**Serine/arginine (SR)-type shuttling mRNA binding protein HRB1 (HRB1) in Saccharomyces cerevisiae**

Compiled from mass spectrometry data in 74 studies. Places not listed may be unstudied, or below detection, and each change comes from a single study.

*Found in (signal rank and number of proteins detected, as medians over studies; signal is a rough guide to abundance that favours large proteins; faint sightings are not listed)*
  cultured cells | rank 1400 of 3400 (61 studies, middle half 1200 to 1700)
  colonies | rank 1500 of 2500 (1 study)

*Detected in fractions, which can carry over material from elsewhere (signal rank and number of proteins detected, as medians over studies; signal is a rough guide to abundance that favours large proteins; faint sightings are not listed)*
  cultured cells, chromatin | rank 1300 of 4600 (1 study)

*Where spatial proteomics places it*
  nucleus | yeast cells

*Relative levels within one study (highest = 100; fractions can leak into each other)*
  fractions of cultured cells: whole 100, crude membranes 55, ER membranes, Rtn1 immunoisolation 25, carbonate-washed membranes 22
  fractions of cultured cells: 30 kDa filter retentate 100, 50 kDa filter retentate 75, 100 kDa filter retentate 39
  fractions of cultured cells: 78,000 g pellet 100, 1,000 g pellet 85, 24,000 g pellet 61, cytosol 59, down to 6,000 g pellet 50

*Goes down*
  Zeocin vs untreated, in wild-type cells — chromatin fraction of alpha-factor G1-arrested Saccharomyces cerevisiae cells — 1.4× (n=3)
  37 °C for 60 min vs 25 °C, Hsf1-depleted Msn2/4-deleted cells — Saccharomyces cerevisiae cells — 1.6× (n=3)
  Hsf1 depletion with Msn2/Msn4 deletion vs wild type, at 37 °C for 60 min — Saccharomyces cerevisiae cells — 1.9× (n=3)

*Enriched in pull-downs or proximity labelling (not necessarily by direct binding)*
  HA-PUB1 WT pull-down vs background control pull-down — anti-HA pull-downs from Saccharomyces cerevisiae cell lysates — 52× (n=5)
  HA-PUB1 mutant N pull-down vs background control pull-down — anti-HA pull-downs from Saccharomyces cerevisiae cell lysates — 20× (n=5)
  telomeric DNA bait vs control DNA bait pull-down — pull-downs with DNA baits from soluble protein extracts of wild-type Saccharomyces cerevisiae cells — 2.1× (n=4)
  Lsm1-TAP pull-down vs total extract — TAP-tag purifications from Saccharomyces cerevisiae cells vs total protein extract of Saccharomyces cerevisiae cells — 68× (n=3)
  Pab1-TAP pull-down vs total extract — TAP-tag purifications from Saccharomyces cerevisiae cells vs total protein extract of Saccharomyces cerevisiae cells — 15× (n=3)
  Pat1-TAP pull-down vs total extract — TAP-tag purifications from Saccharomyces cerevisiae cells vs total protein extract of Saccharomyces cerevisiae cells — 23× (n=3)
  FLAG-tagged Jlp2 pull-down vs HA-tagged Jlp2 control — anti-FLAG pull-downs from Saccharomyces cerevisiae cells — 6.7× (n=4)
  TurboID-V5-Rts3 vs TurboID-V5-Envy — streptavidin pull-downs from biotin-labelled Saccharomyces cerevisiae cells treated with rapamycin (200 ng/ml, 30 min) — 4.4× (n=3)
  TurboID-V5-Rts3 vs NLS-TurboID-V5-Envy — streptavidin pull-downs from biotin-labelled Saccharomyces cerevisiae cells treated with rapamycin (200 ng/ml, 30 min) — 2.9× (n=3)

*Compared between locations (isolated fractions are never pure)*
  Elo3-isolated ER membranes vs whole cell lysate — Saccharomyces cerevisiae cells expressing Elo3 bait grown in SCD complete medium — 4.1× lower (n=3)
  Rtn1-isolated ER membranes vs whole cell lysate — Saccharomyces cerevisiae cells expressing Rtn1 bait grown in SCD complete medium — 4.6× lower (n=3)

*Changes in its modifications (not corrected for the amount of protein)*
  S27 phosphorylation (P38922): rapamycin for 1 h vs untreated, in npr1 deletion cells — Saccharomyces cerevisiae cells grown in synthetic dextrose complete medium — 1.5× lower (n=3)
  S343 phosphorylation (P38922): starvation vs exponential growth — Saccharomyces cerevisiae BY4741 cells — 2.8× higher (n=2)
  S355 phosphorylation (P38922): starvation vs exponential growth — Saccharomyces cerevisiae BY4741 cells — 6.6× higher (n=2)
  S58 phosphorylation (P38922): nitrogen starvation vs exponential growth, wild type — Saccharomyces cerevisiae wild-type cells grown in synthetic dextrose complete medium — 1.9× higher (n=6)